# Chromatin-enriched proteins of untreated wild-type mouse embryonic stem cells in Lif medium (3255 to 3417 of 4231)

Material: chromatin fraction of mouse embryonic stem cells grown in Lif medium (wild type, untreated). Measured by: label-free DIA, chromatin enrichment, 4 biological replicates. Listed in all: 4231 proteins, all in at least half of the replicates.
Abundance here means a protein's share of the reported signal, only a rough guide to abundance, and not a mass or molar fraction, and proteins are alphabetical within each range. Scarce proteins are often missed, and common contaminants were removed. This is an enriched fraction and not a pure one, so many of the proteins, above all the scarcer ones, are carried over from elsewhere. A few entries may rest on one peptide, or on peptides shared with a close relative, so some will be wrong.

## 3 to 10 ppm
Lysophosphatidylserine lipase ABHD12 (Abhd12) [Q99LR1]: annotated in: endoplasmic reticulum and mitochondrion; 3-ketoacyl-CoA thiolase A, peroxisomal (Acaa1a) [Q921H8]: annotated in: peroxisome; Fatty acid CoA ligase Acsl3 (Acsl3) [Q9CZW4]: annotated in: mitochondrion and peroxisome; Alpha-adducin (Add1) [Q9QYC0]: annotated in: cytoplasm and cytoskeleton; Alkyldihydroxyacetonephosphate synthase, peroxisomal (Agps) [Q8C0I1]: annotated in: peroxisome; S-adenosylhomocysteine hydrolase-like protein 1 (Ahcyl1) [Q80SW1]: annotated in: endoplasmic reticulum and cytoplasm; UDP-N-acetylglucosamine transferase subunit ALG13 (Alg13) [Q9D8C3]: annotated in: endoplasmic reticulum; Alpha-1,3-glucosyltransferase (Alg6) [A2BDY0]; Ankyrin repeat and LEM domain-containing protein 2 (Ankle2) [Q6P1H6]: annotated in: endoplasmic reticulum; Ankyrin repeat domain-containing protein 13C (Ankrd13c) [Q3UX43]: annotated in: endoplasmic reticulum; Annexin A8 (Anxa8) [O35640]; AP-2 complex subunit beta (Ap2b1) [Q9DBG3]: annotated in: cell membrane and membrane; Apolipoprotein E (Apoe) [P08226]: annotated in: secreted and extracellular space; Aprataxin (Aptx) [Q7TQC5]: annotated in: nucleus and nucleoplasm; Arginase-1 (Arg1) [Q61176]: annotated in: cytoplasm and cytoplasmic granule; Armadillo repeat-containing protein 8 (Armc8) [Q9DBR3]: annotated in: nucleus and cytoplasm; Ankyrin repeat and SOCS box protein 6 (Asb6) [Q91ZU1]: annotated in: cytoplasm; Activating signal cointegrator 1 complex subunit 1 (Ascc1) [Q9D8Z1]: annotated in: nucleus; Tether containing UBX domain for GLUT4 (Aspscr1) [Q8VBT9]: annotated in: endomembrane system and endoplasmic reticulum; Cyclic AMP-dependent transcription factor ATF-7 (Atf7) [Q3TZR9].
ATP synthase F(0) complex subunit e, mitochondrial (Atp5me) [Q06185]: annotated in: mitochondrion; ATP synthase F(0) complex subunit k, mitochondrial (Atp5mk) [Q78IK2]: annotated in: mitochondrion; BCAS3 microtubule associated cell migration factor (Bcas3) [Q8CCN5]: annotated in: nucleus and cytoplasm; Bromodomain-containing protein 9 (Brd9) [Q3UQU0]: annotated in: nucleus; Calcyclin-binding protein (Cacybp) [Q9CXW3]: annotated in: nucleus and cytoplasm; F-actin-capping protein subunit alpha-1 (Capza1) [P47753]: annotated in: cytoplasm and cytoskeleton; Coiled-coil and C2 domain-containing protein 1B (Cc2d1b) [Q8BRN9]: annotated in: nucleus; Coiled-coil domain-containing protein 22 (Ccdc22) [Q9JIG7]: annotated in: endosome and cytoplasm; Threonylcarbamoyladenosine tRNA methylthiotransferase (Cdkal1) [Q91WE6]: annotated in: endoplasmic reticulum; CCAAT/enhancer-binding protein delta (Cebpd) [Q00322]: annotated in: nucleus; Centrosomal protein of 44 kDa (Cep44) [Q5HZK1]: annotated in: cytoplasm and cytoskeleton; Centrosomal protein of 85 kDa (Cep85) [Q8BMK0]: annotated in: cytoplasm and cytoskeleton; Centrin-3 (Cetn3) [O35648]: annotated in: cytoplasm and cytoskeleton; Charged multivesicular body protein 4c (Chmp4c) [Q9D7F7]: annotated in: cytoplasm and cytosol; Charged multivesicular body protein 7 (Chmp7) [Q8R1T1]: annotated in: cytoplasm and nucleus; Centriolin (Cntrl) [A2AL36]: annotated in: cytoplasm and cytoskeleton; Conserved oligomeric Golgi complex subunit 7 (Cog7) [Q3UM29]: annotated in: Golgi; Conserved oligomeric Golgi complex subunit 8 (Cog8) [Q9JJA2]: annotated in: Golgi; COMM domain-containing protein 1 (Commd1) [Q8K4M5]: annotated in: nucleus and cytoplasm; COP9 signalosome complex subunit 7a (Cops7a) [Q9CZ04]: annotated in: cytoplasm and nucleus.
Adapter molecule crk (Crk) [Q64010]: annotated in: cytoplasm and cell membrane; Citrate synthase, mitochondrial (Cs) [Q9CZU6]: annotated in: mitochondrion; DNA fragmentation factor subunit beta (Dffb) [O54788]: annotated in: cytoplasm and nucleus; Microprocessor complex subunit DGCR8 (Dgcr8) [Q9EQM6]: annotated in: nucleus and nucleolus; Protein diaphanous homolog 3 (Diaph3) [Q9Z207]: annotated in: cytoplasm and nucleus; Dynein axonemal assembly factor 10 (Dnaaf10) [Q8BGF3]: annotated in: dynein axonemal particle; Enhancer of mRNA-decapping protein 3 (Edc3) [Q8K2D3]: annotated in: cytoplasm and p-body; ETS translocation variant 3 (Etv3) [Q8R4Z4]: annotated in: nucleus; Transcription factor ETV6 (Etv6) [P97360]: annotated in: nucleus; Acyl-CoA 6-desaturase (Fads2) [Q9Z0R9]: annotated in: endoplasmic reticulum; Fanconi anemia, complementation group E (Fance) [B8JJD3]; Fibrosin (Fbrs) [A0A1N9PTV1]; Four and a half LIM domains protein 3 (Fhl3) [Q9R059]: annotated in: nucleus and cytoplasm; Polypeptide N-acetylgalactosaminyltransferase 2 (Galnt2) [Q6PB93]: annotated in: Golgi and secreted; Glycine dehydrogenase (decarboxylating), mitochondrial (Gldc) [Q91W43]: annotated in: mitochondrion; Predicted gene 6871 (Gm6871) [L7N1Z0]; Glucocorticoid modulatory element-binding protein 2 (Gmeb2) [P58929]: annotated in: nucleus and cytoplasm; Golgi SNAP receptor complex member 1 (Gosr1) [O88630]: annotated in: Golgi; G patch domain-containing protein 2 (Gpatch2) [Q7TQC7]: annotated in: nucleus and nucleolus; Guanylate kinase (Guk1) [Q64520]: annotated in: photoreceptor inner segment and cytoplasm.
GDNF-inducible zinc finger protein 1 (Gzf1) [Q4VBD9]: annotated in: nucleus and cytoplasm; Homeobox-containing protein 1 (Hmbox1) [Q8BJA3]: annotated in: nucleus and cytoplasm; Protein Hook homolog 2 (Hook2) [Q7TMK6]: annotated in: cytoplasm and cytoskeleton; HSPB1-associated protein 1 (Hspbap1) [Q8BK58]: annotated in: cytoplasm; Inositol-tetrakisphosphate 1-kinase (Itpk1) [Q8BYN3]; Inositol 1,4,5-trisphosphate-gated calcium channel ITPR1 (Itpr1) [P11881]: annotated in: endoplasmic reticulum and cytoplasmic vesicle; Protein lin-9 homolog (Lin9) [Q8C735]: annotated in: nucleus and nucleoplasm; Leukotriene A-4 hydrolase (Lta4h) [P24527]: annotated in: cytoplasm; MAGE family member A5 (Magea5) [O89009]; Mitogen-activated protein kinase kinase kinase 20 (Map3k20) [Q9ESL4]: annotated in: cytoplasm and nucleus; Mini-chromosome maintenance complex-binding protein (Mcmbp) [Q8R3C0]: annotated in: nucleus; Mediator of RNA polymerase II transcription subunit 19 (Med19) [Q8C1S0]: annotated in: nucleus; eEF1A lysine and N-terminal methyltransferase (Mettl13) [Q91YR5]: annotated in: cytoplasm and nucleus; Mex3 RNA binding family member A (Mex3a) [G3UYU0]; GATOR2 complex protein MIOS (Mios) [Q8VE19]: annotated in: lysosome; E3 ubiquitin-protein ligase makorin-1 (Mkrn1) [Q9QXP6]; Large ribosomal subunit protein uL10m (Mrpl10) [Q3TBW2]: annotated in: mitochondrion; Large ribosomal subunit protein uL11m (Mrpl11) [Q9CQF0]: annotated in: mitochondrion; Large ribosomal subunit protein mL54 (Mrpl54) [Q9CPW3]: annotated in: mitochondrion; Small ribosomal subunit protein mS27 (Mrps27) [Q8BK72]: annotated in: cytoplasm and mitochondrion.
Major urinary protein 19 (Mup19) [A9C497]; Alpha-soluble NSF attachment protein (Napa) [Q9DB05]: annotated in: cell membrane; Nuclear receptor coactivator 6 (Ncoa6) [A2AQN0]; NADH dehydrogenase [ubiquinone] iron-sulfur protein 8, mitochondrial (Ndufs8) [Q8K3J1]: annotated in: mitochondrion; Nuclear factor of activated T-cells 5 (Nfat5) [Q9WV30]: annotated in: nucleus and cytoplasm; Nuclear factor of activated T-cells, cytoplasmic 2 (Nfatc2) [Q60591]: annotated in: cytoplasm and nucleus; Endoplasmic reticulum membrane sensor NFE2L1 (Nfe2l1) [Q61985]: annotated in: endoplasmic reticulum and nucleus; Nuclear factor 1 C-type (Nfic) [P70255]: annotated in: nucleus; Protein Niban 2 (Niban2) [Q8R1F1]: annotated in: cytoplasm and cytosol; Nardilysin (Nrdc) [Q8BHG1]: annotated in: mitochondrion and cell projection; Opioid growth factor receptor (Ogfr) [Q99PG2]: annotated in: cytoplasm and nucleus; OTU domain-containing protein 3 (Otud3) [B1AZ99]: annotated in: cytoplasm and nucleus; Deubiquitinase OTUD6B (Otud6b) [Q8K2H2]; Partner and localizer of BRCA2 (Palb2) [Q3U0P1]: annotated in: nucleus; Paladin (Pald1) [P70261]: annotated in: cytoplasm and cytosol; Poly(A) polymerase alpha (Papola) [Q61183]: annotated in: nucleus; Rod cGMP-specific 3',5'-cyclic phosphodiesterase subunit beta (Pde6b/Pde6a) [P23440]: annotated in: membrane and cell projection; Protein disulfide-isomerase A6 (Pdia6) [Q922R8]: annotated in: endoplasmic reticulum and cell membrane; Protein pelota homolog (Pelo) [Q80X73]: annotated in: cytoplasm; E3 SUMO-protein ligase PIAS1 (Pias1) [O88907]: annotated in: nucleus and pml body.
GPI-anchor transamidase component PIGS (Pigs) [Q6PD26]: annotated in: endoplasmic reticulum; Phosphatidylinositol 5-phosphate 4-kinase type-2 gamma (Pip4k2c) [Q91XU3]: annotated in: endoplasmic reticulum and cytoplasm; Cytosolic phospholipase A2 (Pla2g4a) [P47713]: annotated in: cytoplasm and Golgi; DNA polymerase subunit gamma-2 (Polg2) [Q9QZM2]: annotated in: mitochondrion; DNA-directed RNA polymerase II subunit RPB9 (Polr2i) [P60898]: annotated in: nucleus and nucleolus; Ribonuclease P/MRP protein subunit POP5 (Pop5) [Q9DB28]: annotated in: nucleus and nucleolus; PRAME like 19 (Pramel19) [L7MTS5]; Small ribosomal subunit protein mS39 (Ptcd3) [Q14C51]: annotated in: mitochondrion; Focal adhesion kinase 1 (Ptk2) [P34152]: annotated in: cell junction and focal adhesion; Inactive tyrosine-protein kinase 7 (Ptk7) [Q8BKG3]: annotated in: membrane and cell junction; Ras-related protein Rab-4A (Rab4a) [P56371]: annotated in: membrane and cytoplasm; DNA repair and recombination protein RAD54-like (Rad54l) [P70270]: annotated in: nucleus; Retinoic acid-induced protein 1 (Rai1) [Q61818]: annotated in: cytoplasm and nucleus; Ras-related protein Ral-A (Rala) [P63321]: annotated in: cell membrane and cleavage furrow; Radixin (Rdx) [P26043]: annotated in: cell membrane and cytoplasm; DNA-binding protein REPIN1 (Repin1) [Q5U4E2]: annotated in: nucleus and cytoplasm; DNA repair protein REV1 (Rev1) [Q920Q2]: annotated in: nucleus; RING finger protein 17 (Rnf17) [Q99MV7]: annotated in: cytoplasm and nucleus; Large ribosomal subunit protein P1 (Rplp1) [P47955]; Ribonuclease P protein subunit p14 (Rpp14) [Q9CQH8]: annotated in: nucleus and nucleolus.
Ribosomal protein S6 kinase alpha-5 (Rps6ka5) [Q8C050]: annotated in: nucleus; Ras suppressor protein 1 (Rsu1) [Q01730]; Retinoic acid receptor RXR-alpha (Rxra) [P28700]: annotated in: nucleus and cytoplasm; SEC24 homolog C, COPII coat complex component (Sec24c) [A0A286YDI8]; Selenoprotein H (Selenoh) [Q3UQA7]; 14-3-3 protein sigma (Sfn) [O70456]: annotated in: cytoplasm and nucleus; Sideroflexin-1 (Sfxn1) [Q99JR1]: annotated in: mitochondrion; Solute carrier family 35 member E1 (Slc35e1) [Q8CD26]: annotated in: membrane; Zinc transporter SLC39A7 (Slc39a7) [Q31125]: annotated in: endoplasmic reticulum and Golgi; Nonsense-mediated mRNA decay factor SMG5 (Smg5) [Q6ZPY2]: annotated in: cytoplasm and nucleus; Telomerase-binding protein EST1A (Smg6) [P61406]: annotated in: nucleus and nucleolus; Small nuclear ribonucleoprotein-associated protein N (Snrpn) [P63163]: annotated in: nucleus; Sorting nexin-4 (Snx4) [Q91YJ2]: annotated in: early endosome and early endosome membrane; Spatacsin (Spg11) [Q3UHA3]: annotated in: cytoplasm and cytosol; Serine/arginine-rich splicing factor 2 (Srsf2) [Q62093]: annotated in: nucleus and nucleoplasm; ATP-dependent RNA helicase SUPV3L1, mitochondrial (Supv3l1) [Q80YD1]: annotated in: nucleus and mitochondrion; Transcriptional adapter 2-alpha (Tada2a) [Q8CHV6]: annotated in: nucleus and chromosome; Serine/threonine-protein kinase TAO1 (Taok1) [Q5F2E8]: annotated in: cytoplasm; Tudor domain-containing protein 7 (Tdrd7) [Q8K1H1]: annotated in: cytoplasm; Transcriptional enhancer factor TEF-4 (Tead2) [P48301]: annotated in: nucleus.
Testis-expressed protein 19.1 (Tex19.1) [Q99MV2]: annotated in: cytoplasm; Thimet oligopeptidase (Thop1) [Q8C1A5]: annotated in: cytoplasm; Mitochondrial import inner membrane translocase subunit TIM44 (Timm44) [O35857]: annotated in: mitochondrion; DNA topoisomerase I, mitochondrial (Top1mt) [Q8R4U6]: annotated in: mitochondrion; Trafficking protein particle complex subunit 2-like protein (Trappc2l) [Q9JME7]: annotated in: cytoplasm and perinuclear region; Tumor susceptibility gene 101 protein (Tsg101) [Q61187]: annotated in: cytoplasm and early endosome membrane; Ubiquitin-associated domain-containing protein 2 (Ubac2) [Q8R1K1]: annotated in: endoplasmic reticulum; Ubiquitin-conjugating enzyme E2 R2 (Ube2r2) [Q6ZWZ2]; Ubiquinol-cytochrome c reductase complex assembly factor 5 (Uqcc5) [Q8C1Q6]: annotated in: mitochondrion; Ubiquitin carboxyl-terminal hydrolase 22 (Usp22) [Q5DU02]: annotated in: nucleus and cytoplasm; Ubiquitin carboxyl-terminal hydrolase 24 (Usp24) [B1AY13]; WD repeat-containing protein 11 (Wdr11) [Q8K1X1]: annotated in: cytoplasm and cytoskeleton; Protein YIPF5 (Yipf5) [Q9EQQ2]: annotated in: Golgi and cytoplasmic vesicle; Splicing factor YJU2 (Yju2) [Q9D6J3]: annotated in: nucleus; Zinc finger, C3H1-type containing (Zfc3h1) [B2RT41]; Zinc finger protein 1004 (Zfp1004) [F6ZS36]; Zinc finger protein 101 (Zfp101) [Q8BP18]; Zinc finger protein 229 (Zfp229) [E9PWT2]; Zinc finger protein 397 (Zfp397) [Q7TNK4]; Zinc finger protein 87 (Zfp87) [Q8K2A4].
Zinc finger matrin-type protein 3 (Zmat3) [O54836]: annotated in: nucleus and nucleolus; Zinc finger protein 18 (Znf18) [Q810A1]: annotated in: nucleus; Zinc finger and SCAN domain-containing protein 26 (Zscan26) [Q5RJ54]: annotated in: nucleus.